**Mus musculus NADPH-dependent 3-keto-steroid reductase Hsd3b4 (Hsd3b4)**

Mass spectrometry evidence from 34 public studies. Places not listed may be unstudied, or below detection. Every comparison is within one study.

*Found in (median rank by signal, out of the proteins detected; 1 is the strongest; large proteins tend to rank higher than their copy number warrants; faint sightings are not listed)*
kidney | #710 of 5200 (22 studies, middle half 490 to 2000)
kidney tubules | #770 of 6100 (2 studies, 660 to 890)
kidney (Mus musculus with Mouse kidney parvovirus) | #480 of 2100 (1 study)
glomerulus | #1200 of 4200 (3 studies, 1100 to 2000)
kidney cortex | #850 of 1700 (2 studies, 790 to 910)
abscess interface (Mus musculus with Staphylococcus aureus) | #1200 of 2200 (1 study)
glomeruli | #5300 of 9700 (1 study)
brain | #7300 of 11000 (1 study)

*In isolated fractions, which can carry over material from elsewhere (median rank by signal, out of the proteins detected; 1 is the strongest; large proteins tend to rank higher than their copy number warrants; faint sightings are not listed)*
kidney, integral membranes | #290 of 1700 (1 study)
liver, membranes | #540 of 2400 (1 study)
kidney, nuclear extract | #1600 of 7200 (1 study)

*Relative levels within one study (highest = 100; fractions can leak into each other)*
kidney 100
kidney 100, liver 27, brain 21

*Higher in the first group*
4 weeks vs 1 week of age — kidney of C57BL/6J mice — 2× (n=10)
Mov10l1 conditional knockout vs littermate control — testes of adult mice — 1.5× (n=5)

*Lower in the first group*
liver-specific Uox knockout vs control — kidney of mice with hepatocyte-specific Uox deletion and control mice — 1.8× (n=6)

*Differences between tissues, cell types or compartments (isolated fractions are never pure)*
abscess interface vs cortex, 10 days post infection — Mus musculus — quantified only in Cortex 10 dpi (n=2)
kidney vs brain — Mus musculus — 4.7× higher (n=2)
kidney vs liver, ZT4 — Mus musculus nuclear extract — quantified only in Kidney ZT4 (n=3)
kidney vs liver, ZT10 — Mus musculus nuclear extract — 9.1× higher (n=3)
abscess vs cortex, 10 days post infection — Mus musculus — quantified only in Cortex 10 dpi (n=2)
lung vs liver, ZT7 — Mus musculus nuclear extract — quantified only in Liver ZT7 (n=3)
lung vs liver, ZT10 — Mus musculus nuclear extract — quantified only in Liver ZT10 (n=3)